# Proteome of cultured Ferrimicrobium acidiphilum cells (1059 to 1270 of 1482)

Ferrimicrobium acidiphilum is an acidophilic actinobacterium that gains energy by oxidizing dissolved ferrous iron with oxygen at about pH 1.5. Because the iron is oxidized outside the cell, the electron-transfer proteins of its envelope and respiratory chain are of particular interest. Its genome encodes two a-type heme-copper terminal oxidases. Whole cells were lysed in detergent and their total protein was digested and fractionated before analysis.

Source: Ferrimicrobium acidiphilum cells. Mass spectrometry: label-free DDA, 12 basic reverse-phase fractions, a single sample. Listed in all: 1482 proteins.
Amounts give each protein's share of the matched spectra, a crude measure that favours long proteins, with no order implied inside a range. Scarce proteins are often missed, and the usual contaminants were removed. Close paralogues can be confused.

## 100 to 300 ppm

| gene | name |
| --- | --- |
| cca | CCA-adding enzyme |
| crtB | All-trans-phytoene synthase |
| dhaT | 1,3-propanediol dehydrogenase |
| FEAC_17800 | Acetamidase/formamidase family protein |
| FEAC_21580 | Uncharacterized protein |
| FEAC_28650 | Abortive infection protein-like C-terminal domain-containing protein |
| garA | Glycogen accumulation regulator GarA |
| moeA | Molybdopterin molybdenumtransferase |
| odhI | Oxoglutarate dehydrogenase inhibitor |
| phnF | HTH-type transcriptional repressor PhnF |
| priA2 | 1-(5-phosphoribosyl)-5-[(5-phosphoribosylamino)methylideneamino] imidazole-4-carboxamide isomerase |
| rpiB | Ribose-5-phosphate isomerase B |
| rshA | Anti-sigma factor RshA |
| thrB2 | Homoserine kinase |

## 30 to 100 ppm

| symbol | protein |
| --- | --- |
| acdA5 | Acyl-CoA dehydrogenase |
| acrB | Electron transfer flavoprotein small subunit |
| adeC | Adenine deaminase |
| adk | Adenylate kinase |
| amaB | N-carbamoyl-L-amino acid hydrolase |
| argC | N-acetyl-gamma-glutamyl-phosphate reductase |
| argR | Arginine repressor |
| arlS2 | histidine kinase |
| aroK3 | Shikimate kinase |
| asd | Aspartate-semialdehyde dehydrogenase |
| bacD | Alanine-anticapsin ligase BacD |
| bbsF1 | Succinyl-CoA:(R)-benzylsuccinate CoA-transferase subunit BbsF |
| bbsF3 | Succinyl-CoA:(R)-benzylsuccinate CoA-transferase subunit BbsF |
| bfmBAB | 2-oxoisovalerate dehydrogenase subunit beta |
| carA2 | Zeta-carotene-forming phytoene desaturase |
| cbiD | Cobalt-precorrin-5B C(1)-methyltransferase |
| cmk | (d)CMP kinase |
| coaE | Dephospho-CoA kinase |
| cobC | Alpha-ribazole phosphatase |
| cph22 | Phytochrome-like protein cph2 |
| crp | cAMP receptor protein |
| ctaE | cytochrome-c oxidase |
| cutS | Carbon monoxide dehydrogenase small chain |
| cysC | Adenylyl-sulfate kinase |
| dabA | Probable inorganic carbon transporter subunit DabA |
| dacA | D-alanyl-D-alanine carboxypeptidase DacA |
| dapE1 | Succinyl-diaminopimelate desuccinylase |
| dapE2 | Probable succinyl-diaminopimelate desuccinylase |
| degU | Transcriptional regulatory protein DegU |
| dnaA1 | Chromosomal replication initiator protein DnaA |
| dppB1 | Dipeptide transport system permease protein DppB |
| drrA3 | Daunorubicin/doxorubicin resistance ATP-binding protein DrrA |
| dthadh | D-threo-3-hydroxyaspartate dehydratase |
| dxs | 1-deoxy-D-xylulose-5-phosphate synthase |
| echA81 | Putative enoyl-CoA hydratase echA8 |
| fabG12 | 3-oxoacyl-[acyl-carrier-protein] reductase FabG1 |
| fabG2 | 3-oxoacyl-[acyl-carrier-protein] reductase FabG |
| fabG3 | 3-oxoacyl-[acyl-carrier-protein] reductase FabG |
| fabG7 | 3-oxoacyl-[acyl-carrier-protein] reductase FabG |
| fabZ | 3-hydroxyacyl-[acyl-carrier-protein] dehydratase FabZ |
| fadK2 | Short-chain-fatty-acid--CoA ligase |
| FEAC_00490 | VWA domain containing CoxE-like protein |
| FEAC_01170 | Putative metallo-hydrolase |
| FEAC_01190 | DUF1707 domain-containing protein |
| FEAC_01260 | Phosphodiester glycosidase domain-containing protein |
| FEAC_01470 | Methyltransferase type 11 domain-containing protein |
| FEAC_01610 | Transglutaminase-like superfamily protein |
| FEAC_01620 | Putative multidrug export ATP-binding/permease protein |
| FEAC_01710 | MarR family protein |
| FEAC_02530 | Acetyltransferase (GNAT) family protein |
| FEAC_02790 | Uncharacterized protein |
| FEAC_03260 | Protein-glutamine gamma-glutamyltransferase-like C-terminal domain-containing protein |
| FEAC_03450 | BFN domain-containing protein |
| FEAC_03630 | DUF4268 domain-containing protein |
| FEAC_03710 | CYTH domain protein |
| FEAC_03890 | DUF4232 domain-containing protein |
| FEAC_04050 | RsiG-like domain-containing protein |
| FEAC_06090 | ABC transporter domain-containing protein |
| FEAC_06450 | Uncharacterized protein |
| FEAC_06610 | SpoVT-AbrB domain-containing protein |
| FEAC_06740 | 2',5' RNA ligase family |
| FEAC_07580 | Protein often found in actinomycetes clustered with signal peptidase and/or RNaseHII |
| FEAC_08180 | Uncharacterized protein |
| FEAC_08810 | DUF5615 domain-containing protein |
| FEAC_09110 | Uncharacterized protein |
| FEAC_09800 | Putative peptidase |
| FEAC_09890 | Polymerase/histidinol phosphatase N-terminal domain-containing protein |
| FEAC_10670 | AAA domain (Dynein-like subfamily) |
| FEAC_12110 | Uncharacterized protein |
| FEAC_12120 | Bifunctional phosphoglucose/phosphomannose isomerase |
| FEAC_12430 | Colanic acid/biofilm transcriptional regulator |
| FEAC_12440 | Response regulatory domain-containing protein |
| FEAC_13410 | Putative FAD-linked oxidoreductase |
| FEAC_13470 | Isoprenylcysteine carboxyl methyltransferase (ICMT) family protein |
| FEAC_13550 | Gluconeogenesis factor |
| FEAC_14020 | Putative prophage phiRv2 integrase |
| FEAC_14200 | YgjP-like metallopeptidase domain-containing protein |
| FEAC_14280 | Phosphotransferase enzyme family protein |
| FEAC_14310 | DNA-directed DNA polymerase |
| FEAC_14420 | TetR family protein |
| FEAC_14830 | Uncharacterized protein |
| FEAC_15560 | Lipoprotein LpqB |
| FEAC_15990 | Glycine/sarcosine N-methyltransferase |
| FEAC_17850 | Putative transposase DNA-binding domain protein |
| FEAC_20050 | Uncharacterized protein |
| FEAC_20200 | Transposase DDE domain protein |
| FEAC_20380 | Uncharacterized protein |
| FEAC_20570 | ATP-binding protein |
| FEAC_20840 | Bifunctional RNase H/acid phosphatase |
| FEAC_21670 | Leucine/isoleucine/valine transporter permease subunit |
| FEAC_22210 | Carboxymuconolactone decarboxylase family protein |
| FEAC_22260 | Segregation and condensation protein B |
| FEAC_22270 | Uncharacterized protein |
| FEAC_23450 | Pyridoxamine 5'-phosphate oxidase |
| FEAC_23520 | DinB superfamily protein |
| FEAC_23590 | 50S ribosomal protein L29 |
| FEAC_24330 | Uncharacterized protein |
| FEAC_24840 | Uncharacterized protein |
| FEAC_25390 | DinB superfamily protein |
| FEAC_25430 | Ribbon-helix-helix protein CopG domain-containing protein |
| FEAC_25660 | SIR2-like domain-containing protein |
| FEAC_25680 | Transposase DDE domain protein |
| FEAC_27250 | Glycogen synthase |
| FEAC_27280 | Uncharacterized protein |
| FEAC_27470 | Cna protein B-type domain protein |
| FEAC_27490 | Transposase DDE domain protein |
| FEAC_30440 | Glyoxalase-like domain protein |
| fldA | E-cinnamoyl-CoA:R-phenyllactate CoA transferase |
| fliN | Flagellar motor switch protein FliN |
| fmt | methionyl-tRNA formyltransferase |
| fosB | Metallothiol transferase FosB |
| glpB | Anaerobic glycerol-3-phosphate dehydrogenase subunit B |
| gltA | citrate synthase (unknown stereospecificity) |
| gmk | Guanylate kinase |
| gmr4 | Cyclic di-GMP phosphodiesterase Gmr |
| groS2 | 10 kDa chaperonin |
| gsiC2 | Glutathione transport system permease protein GsiC |
| hemA | Glutamyl-tRNA reductase |
| hemE | Uroporphyrinogen decarboxylase |
| hipA | Serine/threonine-protein kinase HipA |
| hisF | Imidazole glycerol phosphate synthase subunit HisF |
| hspR | Putative heat shock protein HspR |
| htpX | Protease HtpX homolog |
| hycD2 | Formate hydrogenlyase subunit 4 |
| infC | Translation initiation factor IF-3 |
| iphP3 | Tyrosine-protein phosphatase |
| ispE | 4-diphosphocytidyl-2-C-methyl-D-erythritol kinase |
| kdpD1 | histidine kinase |
| lcfB2 | Long-chain-fatty-acid--CoA ligase |
| leuD | 3-isopropylmalate dehydratase small subunit |
| lysX | Lysylphosphatidylglycerol biosynthesis bifunctional protein LysX |
| mazG | Nucleoside triphosphate pyrophosphohydrolase |
| mcbR2 | HTH-type transcriptional regulator McbR |
| mmgC5 | Acyl-CoA dehydrogenase |
| mog | Molybdopterin adenylyltransferase |
| mprA | Response regulator MprA |
| mshA5 | D-inositol-3-phosphate glycosyltransferase |
| mshD1 | Mycothiol acetyltransferase |
| mshD5 | Mycothiol acetyltransferase |
| msuD | Methanesulfonate monooxygenase |
| mutS | DNA mismatch repair protein MutS |
| mutS2 | Endonuclease MutS2 |
| nadD | Probable nicotinate-nucleotide adenylyltransferase |
| naiP2 | Putative niacin/nicotinamide transporter NaiP |
| namA | NADPH dehydrogenase |
| nudF | ADP-ribose pyrophosphatase |
| orn | Oligoribonuclease |
| paaJ | Beta-ketoadipyl-CoA thiolase |
| pgsA2 | Putative CDP-diacylglycerol--glycerol-3-phosphate 3-phosphatidyl-transferase 2 |
| pilT1 | Twitching mobility protein |
| pimA1 | GDP-mannose-dependent alpha-(1-2)-phosphatidylinositol mannosyltransferase |
| polC2 | DNA polymerase III PolC-type |
| prfB | Peptide chain release factor 2 |
| pup | Prokaryotic ubiquitin-like protein Pup |
| purE | N5-carboxyaminoimidazole ribonucleotide mutase |
| purN | Phosphoribosylglycinamide formyltransferase |
| purS | Phosphoribosylformylglycinamidine synthase subunit PurS |
| puuP2 | Putrescine importer PuuP |
| pyrG | CTP synthase |
| queF | NADPH-dependent 7-cyano-7-deazaguanine reductase |
| rbfA | Ribosome-binding factor A |
| recA | Protein RecA |
| recD2 | ATP-dependent RecD-like DNA helicase |
| regX31 | Sensory transduction protein regX3 |
| rffG2 | dTDP-glucose 4,6-dehydratase 2 |
| ribD2 | Riboflavin biosynthesis protein RibD |
| rimM | Ribosome maturation factor RimM |
| rimP | Ribosome maturation factor RimP |
| rip1 | Zinc metalloprotease Rip1 |
| rluD | Pseudouridine synthase |
| rmlC | dTDP-4-dehydrorhamnose 3,5-epimerase |
| rny | Ribonuclease Y |
| rpe | Ribulose-phosphate 3-epimerase |
| rplU | Large ribosomal subunit protein bL21 |
| rplX | Large ribosomal subunit protein uL24 |
| rpsE | Small ribosomal subunit protein uS5 |
| sigK | ECF RNA polymerase sigma factor SigK |
| smpB | SsrA-binding protein |
| suhB2 | Inositol-1-monophosphatase |
| sunS2 | SPBc2 prophage-derived glycosyltransferase SunS |
| tehB | Putative S-adenosyl-L-methionine-dependent methyltransferase TehB |
| thiL | Thiamine-monophosphate kinase |
| trmD | tRNA (guanine-N(1)-)-methyltransferase |
| trpC | indole-3-glycerol-phosphate synthase |
| tsaD | tRNA N6-adenosine threonylcarbamoyltransferase |
| tsaE | tRNA threonylcarbamoyladenosine biosynthesis protein TsaE |
| ubiE3 | Demethylmenaquinone methyltransferase |
| ugtP | Processive diacylglycerol beta-glucosyltransferase |
| ybeY | Endoribonuclease YbeY |
| ybjG1 | Putative undecaprenyl-diphosphatase YbjG |
| yccS2 | Inner membrane protein YccS |
| yddE | Putative isomerase YddE |
| ydfJ | Membrane protein YdfJ |
| yedY2 | Sulfoxide reductase catalytic subunit YedY |
| yhdN1 | General stress protein 69 |
| yjjK | Putative ABC transporter ATP-binding protein YjjK |
| yncA | N-acyltransferase YncA |
| yocK | General stress protein 16O |